## Proteome of NDUFAF4 knockout versus wild-type human HEK293T cells

NDUFAF4 works with NDUFAF3 early in the assembly of mitochondrial complex I, helping build the Q module that passes electrons to ubiquinone. HEK293T cells lacking NDUFAF4 were made with CRISPR-Cas9 and compared with the parental line.

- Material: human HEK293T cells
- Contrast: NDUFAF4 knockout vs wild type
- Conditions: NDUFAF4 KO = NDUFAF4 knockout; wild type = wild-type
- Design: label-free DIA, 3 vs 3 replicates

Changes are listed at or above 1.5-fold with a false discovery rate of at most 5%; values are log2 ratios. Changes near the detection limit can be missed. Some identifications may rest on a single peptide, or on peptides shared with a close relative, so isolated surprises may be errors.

Of 6165 proteins tested, 95 were higher and 97 lower in “NDUFAF4 KO” than in “wild type”.

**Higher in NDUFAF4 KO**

| Gene | Accession | Protein name | Log2 fold change | Consistent replicates | q |
| --- | --- | --- | --- | --- | --- |
| PCK2 | Q16822 | Phosphoenolpyruvate carboxykinase [GTP], mitochondrial | +2.5 | 3/3 | 4e-06 |
| SELENOH | Q8IZQ5 | Selenoprotein H | +2.2 | 3/3 | 0.0001 |
| ANXA1 | P04083 | Annexin A1 | +1.8 | 3/3 | 0.0001 |
| RUFY2 | Q8WXA3 | RUN and FYVE domain-containing protein 2 | +1.7 | 2/2 | 0.003 |
| LMCD1 | Q9NZU5 | LIM and cysteine-rich domains protein 1 | +1.6 | 3/3 | 0.006 |
| CTH | P32929 | Cystathionine gamma-lyase | +1.5 | 3/3 | 8e-06 |
| CDC42EP1 | Q00587 | Cdc42 effector protein 1 | +1.5 | 3/3 | 4e-05 |
| TMEM177 | Q53S58 | Transmembrane protein 177 | +1.4 | 3/3 | 0.0004 |
| EMP3 | P54852 | Epithelial membrane protein 3 | +1.3 | 3/3 | 0.003 |
| JUN | P05412 | Transcription factor Jun | +1.3 | 3/3 | 1e-05 |
| ASNS | P08243 | Asparagine synthetase [glutamine-hydrolyzing] | +1.2 | 3/3 | 2e-05 |
| IVNS1ABP | Q9Y6Y0 | Influenza virus NS1A-binding protein | +1.2 | 3/3 | 0.0001 |
| SELENOF | O60613 | Selenoprotein F | +1.2 | 3/3 | 0.0004 |
| LARP6 | Q9BRS8 | La-related protein 6 | +1.2 | 3/3 | 0.002 |
| RHOB | P62745 | Rho-related GTP-binding protein RhoB | +1.1 | 3/3 | 5e-05 |
| GPX1 | P07203 | Glutathione peroxidase 1 | +1.1 | 3/3 | 2e-05 |
| SULT1A1 | P50225 | Sulfotransferase 1A1 | +1.1 | 3/3 | 2e-05 |
| PSAT1 | Q9Y617 | Phosphoserine aminotransferase | +1.1 | 3/3 | 2e-05 |
| SLC1A4 | P43007 | Neutral amino acid transporter A | +1.1 | 3/3 | 0.0002 |
| ALDH1L2 | Q3SY69 | Mitochondrial 10-formyltetrahydrofolate dehydrogenase | +1.1 | 3/3 | 2e-05 |
| TMBIM6 | P55061 | Bax inhibitor 1 | +1.1 | 3/3 | 0.0009 |
| EIF4EBP1 | Q13541 | Eukaryotic translation initiation factor 4E-binding protein 1 | +1.1 | 2/2 | 0.002 |
| ASMTL | O95671 | Probable bifunctional dTTP/UTP pyrophosphatase/methyltransferase protein | +1.0 | 3/3 | 0.0005 |
| GPT2 | Q8TD30 | Alanine aminotransferase 2 | +1.0 | 3/3 | 3e-05 |
| PPP2R5A | Q15172 | Serine/threonine-protein phosphatase 2A 56 kDa regulatory subunit alpha isoform | +1.0 | 2/2 | 0.01 |
| SLC25A35 | Q3KQZ1 | Solute carrier family 25 member 35 | +1.0 | 3/3 | 0.001 |
| TIGD1 | Q96MW7 | Tigger transposable element-derived protein 1 | +1.0 | 3/3 | 0.0009 |
| ACSF2 | Q96CM8 | Medium-chain acyl-CoA ligase ACSF2, mitochondrial | +1.0 | 3/3 | 0.0007 |
| GLT8D1 | Q68CQ7 | Glycosyltransferase 8 domain-containing protein 1 | +1.0 | 3/3 | 0.001 |
| GOLM1 | Q8NBJ4 | Golgi membrane protein 1 | +0.9 | 3/3 | 0.001 |
| HSPB1 | P04792 | Heat shock protein beta-1 | +0.9 | 3/3 | 5e-05 |
| CASP10 | Q92851 | Caspase-10 | +0.9 | 3/3 | 0.01 |
| ITGA4 | P13612 | Integrin alpha-4 | +0.9 | 3/3 | 0.0007 |
| CHCHD2 | Q9Y6H1 | Coiled-coil-helix-coiled-coil-helix domain-containing protein 2 | +0.9 | 3/3 | 0.0005 |
| GPX4 | P36969 | Phospholipid hydroperoxide glutathione peroxidase GPX4 | +0.9 | 3/3 | 8e-05 |
| ACY1 | Q03154 | Aminoacylase-1 | +0.9 | 3/3 | 0.003 |
| PSPH | P78330 | Phosphoserine phosphatase | +0.9 | 3/3 | 6e-05 |
| SMIM7 | Q9BQ49 | Small integral membrane protein 7 | +0.9 | 3/3 | 0.05 |
| EPHA2 | P29317 | Ephrin type-A receptor 2 | +0.9 | 3/3 | 0.009 |
| CISD1 | Q9NZ45 | CDGSH iron-sulfur domain-containing protein 1 | +0.9 | 3/3 | 6e-05 |
| DHRS13 | Q6UX07 | Dehydrogenase/reductase SDR family member 13 | +0.9 | 3/3 | 0.003 |
| SLC7A5 | Q01650 | Large neutral amino acids transporter small subunit 1 | +0.8 | 3/3 | 0.0002 |
| SYNJ2 | O15056 | Synaptojanin-2 | +0.8 | 2/2 | 0.03 |
| ITGA5 | P08648 | Integrin alpha-5 | +0.8 | 3/3 | 0.002 |
| SDSL | Q96GA7 | Serine dehydratase-like | +0.8 | 3/3 | 0.003 |
| BPNT2 | Q9NX62 | Golgi-resident adenosine 3',5'-bisphosphate 3'-phosphatase | +0.8 | 3/3 | 0.008 |
| ABCA3 | Q99758 | Phospholipid-transporting ATPase ABCA3 | +0.8 | 2/2 | 0.04 |
| DIPK1B | Q5VUD6 | Divergent protein kinase domain 1B | +0.8 | 2/2 | 0.002 |
| CRABP2 | P29373 | Cellular retinoic acid-binding protein 2 | +0.8 | 3/3 | 0.002 |
| DCUN1D4 | Q92564 | DCN1-like protein 4 | +0.8 | 2/2 | 0.007 |
| PHF21A | Q96BD5 | PHD finger protein 21A | +0.8 | 3/3 | 0.02 |
| MORC4 | Q8TE76 | MORC family CW-type zinc finger protein 4 | +0.8 | 3/3 | 0.009 |
| GPSM1 | Q86YR5 | G-protein-signaling modulator 1 | +0.8 | 3/3 | 0.0005 |
| MGAT5 | Q09328 | Alpha-1,6-mannosylglycoprotein 6-beta-N-acetylglucosaminyltransferase A | +0.8 | 3/3 | 0.006 |
| COX6C | P09669 | Cytochrome c oxidase subunit 6C | +0.7 | 3/3 | 0.0007 |
| ATF2 | P15336 | Cyclic AMP-dependent transcription factor ATF-2 | +0.7 | 3/3 | 0.006 |
| PNISR | Q8TF01 | Arginine/serine-rich protein PNISR | +0.7 | 2/2 | 0.01 |
| CNRIP1 | Q96F85 | CB1 cannabinoid receptor-interacting protein 1 | +0.7 | 3/3 | 0.01 |
| SLC3A2 | P08195 | Amino acid transporter heavy chain SLC3A2 | +0.7 | 3/3 | 0.0001 |
| TGOLN2 | O43493 | Trans-Golgi network integral membrane protein 2 | +0.7 | 3/3 | 0.007 |
| MT-CO1 | P00395 | Cytochrome c oxidase subunit 1 | +0.7 | 3/3 | 0.03 |
| TSPO | P30536 | Translocator protein | +0.7 | 3/3 | 0.0001 |
| MTHFD2 | P13995 | Bifunctional methylenetetrahydrofolate dehydrogenase/cyclohydrolase, mitochondrial | +0.7 | 3/3 | 0.0006 |
| PYCR1 | P32322 | Pyrroline-5-carboxylate reductase 1, mitochondrial | +0.7 | 3/3 | 0.0001 |
| LGALS1 | P09382 | Galectin-1 | +0.7 | 3/3 | 0.0007 |
| ALAS1 | P13196 | 5-aminolevulinate synthase, non-specific, mitochondrial | +0.7 | 3/3 | 0.001 |
| SH3KBP1 | Q96B97 | SH3 domain-containing kinase-binding protein 1 | +0.7 | 3/3 | 0.002 |
| MGST1 | P10620 | Microsomal glutathione S-transferase 1 | +0.7 | 3/3 | 0.0001 |
| TMEM14C | Q9P0S9 | Transmembrane protein 14C | +0.7 | 3/3 | 0.001 |
| GRPEL2 | Q8TAA5 | GrpE protein homolog 2, mitochondrial | +0.7 | 3/3 | 0.0006 |
| USP25 | Q9UHP3 | Ubiquitin carboxyl-terminal hydrolase 25 | +0.7 | 3/3 | 0.003 |
| GPCPD1 | Q9NPB8 | Glycerophosphocholine phosphodiesterase GPCPD1 | +0.7 | 3/3 | 0.004 |
| MRC2 | Q9UBG0 | C-type mannose receptor 2 | +0.7 | 3/3 | 0.006 |
| KHDRBS3 | O75525 | KH domain-containing, RNA-binding, signal transduction-associated protein 3 | +0.7 | 3/3 | 0.0008 |
| GSDME | O60443 | Gasdermin-E | +0.6 | 3/3 | 0.01 |
| MYADM | Q96S97 | Myeloid-associated differentiation marker | +0.6 | 3/3 | 0.006 |
| PFKP | Q01813 | ATP-dependent 6-phosphofructokinase, platelet type | +0.6 | 3/3 | 0.0002 |
| MDP1 | Q86V88 | Magnesium-dependent phosphatase 1 | +0.6 | 3/3 | 0.0008 |
| VAMP8 | Q9BV40 | Vesicle-associated membrane protein 8 | +0.6 | 3/3 | 0.04 |
| TMEM63A | O94886 | Mechanosensitive cation channel TMEM63A | +0.6 | 2/2 | 0.01 |
| MACROD1 | Q9BQ69 | ADP-ribose glycohydrolase MACROD1 | +0.6 | 3/3 | 0.0005 |
| TRMT2B | Q96GJ1 | tRNA (uracil-5-)-methyltransferase homolog B | +0.6 | 3/3 | 0.02 |
| S100A10 | P60903 | Protein S100-A10 | +0.6 | 3/3 | 0.01 |
| ASS1 | P00966 | Argininosuccinate synthase | +0.6 | 3/3 | 0.0002 |
| SPICE1 | Q8N0Z3 | Spindle and centriole-associated protein 1 | +0.6 | 3/3 | 0.005 |
| APOE | P02649 | Apolipoprotein E | +0.6 | 3/3 | 0.0007 |
| KIAA1191 | Q96A73 | Putative monooxygenase p33MONOX | +0.6 | 3/3 | 0.002 |
| DMAC1 | Q96GE9 | Distal membrane-arm assembly complex protein 1 | +0.6 | 3/3 | 0.006 |
| ACAD11 | Q709F0 | Acyl-CoA dehydrogenase family member 11 | +0.6 | 3/3 | 0.0007 |
| QPRT | Q15274 | Nicotinate-nucleotide pyrophosphorylase [carboxylating] | +0.6 | 3/3 | 0.0003 |
| MECR | Q9BV79 | Enoyl-[acyl-carrier-protein] reductase, mitochondrial | +0.6 | 3/3 | 0.0003 |
| AIF1L | Q9BQI0 | Allograft inflammatory factor 1-like | +0.6 | 3/3 | 0.04 |
| SLC25A30 | Q5SVS4 | Kidney mitochondrial carrier protein 1 | +0.6 | 3/3 | 0.0006 |
| QPCTL | Q9NXS2 | Glutaminyl-peptide cyclotransferase-like protein | +0.6 | 3/3 | 0.004 |
| YARS1 | P54577 | Tyrosine--tRNA ligase, cytoplasmic | +0.6 | 3/3 | 0.0003 |

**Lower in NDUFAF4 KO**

| Gene name | Protein id | Protein name | Log2 fold change | Consistent replicates | q |
| --- | --- | --- | --- | --- | --- |
| NDUFS8 | O00217 | NADH dehydrogenase [ubiquinone] iron-sulfur protein 8, mitochondrial | -3.9 | 3/3 | 4e-06 |
| ANKRD11 | Q6UB99 | Ankyrin repeat domain-containing protein 11 | -2.4 | 2/2 | 0.03 |
| MYD88 | Q99836 | Myeloid differentiation primary response protein MyD88 | -2.2 | 2/2 | 0.001 |
| NDUFA10 | O95299 | NADH dehydrogenase [ubiquinone] 1 alpha subcomplex subunit 10, mitochondrial | -2.1 | 3/3 | 0.0005 |
| TMEM131 | Q92545 | Transmembrane protein 131 | -2.1 | 2/2 | 0.002 |
| NDUFA13 | Q9P0J0 | NADH dehydrogenase [ubiquinone] 1 alpha subcomplex subunit 13 | -2.0 | 3/3 | 0.0002 |
| NDUFS2 | O75306 | NADH dehydrogenase [ubiquinone] iron-sulfur protein 2, mitochondrial | -2.0 | 3/3 | 5e-06 |
| NDUFS3 | O75489 | NADH dehydrogenase [ubiquinone] iron-sulfur protein 3, mitochondrial | -2.0 | 3/3 | 4e-06 |
| NDUFA9 | Q16795 | NADH dehydrogenase [ubiquinone] 1 alpha subcomplex subunit 9, mitochondrial | -1.8 | 3/3 | 1e-05 |
| NDUFS7 | O75251 | NADH dehydrogenase [ubiquinone] iron-sulfur protein 7, mitochondrial | -1.8 | 3/3 | 0.0004 |
| NDUFS1 | P28331 | NADH-ubiquinone oxidoreductase 75 kDa subunit, mitochondrial | -1.7 | 3/3 | 5e-06 |
| NDUFA5 | Q16718 | NADH dehydrogenase [ubiquinone] 1 alpha subcomplex subunit 5 | -1.7 | 3/3 | 0.0002 |
| PDE8A | O60658 | High affinity cAMP-specific and IBMX-insensitive 3',5'-cyclic phosphodiesterase 8A | -1.7 | 2/2 | 0.02 |
| NDFIP1 | Q9BT67 | NEDD4 family-interacting protein 1 | -1.6 | 3/3 | 0.005 |
| NDUFV1 | P49821 | NADH dehydrogenase [ubiquinone] flavoprotein 1, mitochondrial | -1.6 | 3/3 | 6e-06 |
| NDUFV2 | P19404 | NADH dehydrogenase [ubiquinone] flavoprotein 2, mitochondrial | -1.5 | 3/3 | 1e-05 |
| NDUFA2 | O43678 | NADH dehydrogenase [ubiquinone] 1 alpha subcomplex subunit 2 | -1.4 | 3/3 | 3e-05 |
| NDUFB4 | O95168 | NADH dehydrogenase [ubiquinone] 1 beta subcomplex subunit 4 | -1.4 | 3/3 | 0.01 |
| SLC1A3 | P43003 | Excitatory amino acid transporter 1 | -1.4 | 3/3 | 2e-05 |
| MEA1 | Q16626 | Male-enhanced antigen 1 | -1.4 | 3/3 | 0.0008 |
| IREB2 | P48200 | Iron-responsive element-binding protein 2 | -1.4 | 3/3 | 0.0007 |
| GPAM | Q9HCL2 | Glycerol-3-phosphate acyltransferase 1, mitochondrial | -1.3 | 3/3 | 0.002 |
| PCLAF | Q15004 | PCNA-associated factor | -1.3 | 3/3 | 0.0001 |
| NDUFV3 | P56181 | NADH dehydrogenase [ubiquinone] flavoprotein 3, mitochondrial | -1.3 | 2/2 | 0.0009 |
| NDUFC2 | O95298 | NADH dehydrogenase [ubiquinone] 1 subunit C2 | -1.2 | 3/3 | 0.003 |
| NDUFAF3 | Q9BU61 | NADH dehydrogenase [ubiquinone] 1 alpha subcomplex assembly factor 3 | -1.2 | 3/3 | 3e-05 |
| MGARP | Q8TDB4 | Protein MGARP | -1.2 | 3/3 | 0.0001 |
| NDUFB8 | O95169 | NADH dehydrogenase [ubiquinone] 1 beta subcomplex subunit 8, mitochondrial | -1.1 | 3/3 | 0.001 |
| CMTR2 | Q8IYT2 | Cap-specific mRNA (nucleoside-2'-O-)-methyltransferase 2 | -1.1 | 2/2 | 0.02 |
| INA | Q16352 | Alpha-internexin | -1.1 | 3/3 | 0.01 |
| NFRKB | Q6P4R8 | Nuclear factor related to kappa-B-binding protein | -1.1 | 2/2 | 0.02 |
| SACS | Q9NZJ4 | Sacsin | -1.0 | 3/3 | 0.008 |
| NDUFB7 | P17568 | NADH dehydrogenase [ubiquinone] 1 beta subcomplex subunit 7 | -1.0 | 3/3 | 0.0002 |
| NDUFB9 | Q9Y6M9 | NADH dehydrogenase [ubiquinone] 1 beta subcomplex subunit 9 | -1.0 | 3/3 | 0.0004 |
| ETNK1 | Q9HBU6 | Ethanolamine kinase 1 | -1.0 | 3/3 | 0.0002 |
| CDCA7 | Q9BWT1 | Cell division cycle-associated protein 7 | -1.0 | 2/2 | 0.003 |
| CRIPT | Q9P021 | Cysteine-rich PDZ-binding protein | -1.0 | 3/3 | 0.0008 |
| TDG | Q13569 | G/T mismatch-specific thymine DNA glycosylase | -1.0 | 3/3 | 0.002 |
| UBL5 | Q9BZL1 | Ubiquitin-like protein 5 | -1.0 | 3/3 | 0.0004 |
| TIMM17A | Q99595 | Mitochondrial import inner membrane translocase subunit Tim17-A | -0.9 | 3/3 | 0.0003 |
| ZIC2 | O95409 | Zinc finger protein ZIC 2 | -0.9 | 3/3 | 0.0003 |
| ANAPC15 | P60006 | Anaphase-promoting complex subunit 15 | -0.9 | 2/2 | 0.009 |
| NDUFA11 | Q86Y39 | NADH dehydrogenase [ubiquinone] 1 alpha subcomplex subunit 11 | -0.9 | 3/3 | 6e-05 |
| NEO1 | Q92859 | Neogenin | -0.9 | 2/2 | 0.02 |
| MT-ND5 | P03915 | NADH-ubiquinone oxidoreductase chain 5 | -0.9 | 3/3 | 0.0007 |
| NDUFA12 | Q9UI09 | NADH dehydrogenase [ubiquinone] 1 alpha subcomplex subunit 12 | -0.9 | 3/3 | 0.009 |
| GTPBP6 | O43824 | Putative GTP-binding protein 6 | -0.8 | 3/3 | 0.0001 |
| PFDN1 | O60925 | Prefoldin subunit 1 | -0.8 | 3/3 | 0.01 |
| MAP3K2 | Q9Y2U5 | Mitogen-activated protein kinase kinase kinase 2 | -0.8 | 2/2 | 0.03 |
| HMGCS1 | Q01581 | Hydroxymethylglutaryl-CoA synthase, cytoplasmic | -0.8 | 3/3 | 8e-05 |
| OFD1 | O75665 | Centriole and centriolar satellite protein OFD1 | -0.8 | 2/2 | 0.03 |
| TRIM26 | Q12899 | Tripartite motif-containing protein 26 | -0.8 | 3/3 | 0.0005 |
| CCDC15 | Q0P6D6 | Coiled-coil domain-containing protein 15 | -0.8 | 2/2 | 0.005 |
| ZNHIT6 | Q9NWK9 | Box C/D snoRNA protein 1 | -0.8 | 3/3 | 0.001 |
| HOXD13 | P35453 | Homeobox protein Hox-D13 | -0.8 | 2/2 | 0.006 |
| PRRC2B | Q5JSZ5 | Protein PRRC2B | -0.8 | 3/3 | 0.0007 |
| TSPAN3 | O60637 | Tetraspanin-3 | -0.8 | 3/3 | 0.0007 |
| MRFAP1 | Q9Y605 | MORF4 family-associated protein 1 | -0.8 | 3/3 | 0.001 |
| CDT1 | Q9H211 | DNA replication factor Cdt1 | -0.7 | 2/2 | 0.03 |
| SLC4A2 | P04920 | Anion exchange protein 2 | -0.7 | 3/3 | 0.003 |
| MMACHC | Q9Y4U1 | Cyanocobalamin reductase / alkylcobalamin dealkylase | -0.7 | 3/3 | 0.0001 |
| SIVA1 | O15304 | Apoptosis regulatory protein Siva | -0.7 | 2/2 | 0.02 |
| TNRC6A | Q8NDV7 | Trinucleotide repeat-containing gene 6A protein | -0.7 | 2/2 | 0.04 |
| PRR3 | P79522 | Proline-rich protein 3 | -0.7 | 3/3 | 0.003 |
| RIOK3 | O14730 | Serine/threonine-protein kinase RIO3 | -0.7 | 3/3 | 0.0008 |
| SLC5A3 | P53794 | Sodium/myo-inositol cotransporter | -0.7 | 2/2 | 0.02 |
| EIF1 | P41567 | Eukaryotic translation initiation factor 1 | -0.7 | 3/3 | 0.0002 |
| L1RE1 | Q9UN81 | LINE-1 retrotransposable element ORF1 protein | -0.7 | 3/3 | 0.0008 |
| PFDN5 | Q99471 | Prefoldin subunit 5 | -0.7 | 3/3 | 0.006 |
| TCAF1 | Q9Y4C2 | TRPM8 channel-associated factor 1 | -0.7 | 3/3 | 0.0003 |
| FGFR2 | P21802 | Fibroblast growth factor receptor 2 | -0.7 | 2/2 | 0.009 |
| TSPYL1 | Q9H0U9 | Testis-specific Y-encoded-like protein 1 | -0.7 | 3/3 | 0.0005 |
| TEPSIN | Q96N21 | AP-4 complex accessory subunit Tepsin | -0.7 | 2/2 | 0.004 |
| LUC7L | Q9NQ29 | Putative RNA-binding protein Luc7-like 1 | -0.7 | 3/3 | 0.0004 |
| TCTN3 | Q6NUS6 | Tectonic-3 | -0.7 | 3/3 | 0.03 |
| CAPN7 | Q9Y6W3 | Calpain-7 | -0.7 | 3/3 | 0.001 |
| GATA4 | P43694 | Transcription factor GATA-4 | -0.7 | 2/2 | 0.05 |
| KLHDC2 | Q9Y2U9 | Kelch domain-containing protein 2 | -0.7 | 3/3 | 0.001 |
| RIOK2 | Q9BVS4 | Serine/threonine-protein kinase RIO2 | -0.7 | 3/3 | 0.0005 |
| METAP2 | P50579 | Methionine aminopeptidase 2 | -0.6 | 3/3 | 0.0002 |
| MTRR | Q9UBK8 | Methionine synthase reductase | -0.6 | 2/2 | 0.005 |
| APP | P05067 | Amyloid-beta precursor protein | -0.6 | 3/3 | 0.0004 |
| SCD | O00767 | Stearoyl-CoA desaturase | -0.6 | 3/3 | 0.001 |
| YBEY | P58557 | Endoribonuclease YbeY | -0.6 | 3/3 | 0.0004 |
| ASB3 | Q9Y575 | Ankyrin repeat and SOCS box protein 3 | -0.6 | 3/3 | 0.02 |
| RNF25 | Q96BH1 | E3 ubiquitin-protein ligase RNF25 | -0.6 | 3/3 | 0.001 |
| SNX17 | Q15036 | Sorting nexin-17 | -0.6 | 3/3 | 0.0002 |
| TMEM97 | Q5BJF2 | Sigma intracellular receptor 2 | -0.6 | 3/3 | 0.0008 |
| SCLT1 | Q96NL6 | Sodium channel and clathrin linker 1 | -0.6 | 2/2 | 0.01 |
| EIF2B2 | P49770 | Translation initiation factor eIF2B subunit beta | -0.6 | 3/3 | 0.0003 |
| KPNA5 | O15131 | Importin subunit alpha-6 | -0.6 | 3/3 | 0.004 |
| FBXO28 | Q9NVF7 | F-box only protein 28 | -0.6 | 3/3 | 0.0008 |
| NDUFA6 | P56556 | NADH dehydrogenase [ubiquinone] 1 alpha subcomplex subunit 6 | -0.6 | 3/3 | 0.001 |
| PYURF | Q96I23 | Protein preY, mitochondrial | -0.6 | 3/3 | 0.008 |
| C1orf122 | Q6ZSJ8 | Uncharacterized protein C1orf122 | -0.6 | 3/3 | 0.0007 |
| SLIT2 | O94813 | Slit homolog 2 protein | -0.6 | 3/3 | 0.003 |

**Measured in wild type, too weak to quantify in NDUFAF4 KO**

| Gene | Accession | Protein name | Replicates detected |
| --- | --- | --- | --- |
| NDUFAF4 | Q9P032 | NADH dehydrogenase [ubiquinone] 1 alpha subcomplex assembly factor 4 | 3/3 |

The sharpest drop is in NDUFS8, and the other Q-module subunits NDUFS2, NDUFS3 and NDUFS7, together with NDUFA5, NDUFA9 and the partner factor NDUFAF3, are also reduced, which fits a block early in assembly. NDUFAF4 was detected only in wild-type cells. PCK2, ASNS, PSAT1 and CTH rise, as is typical of the stress response to respiratory chain loss.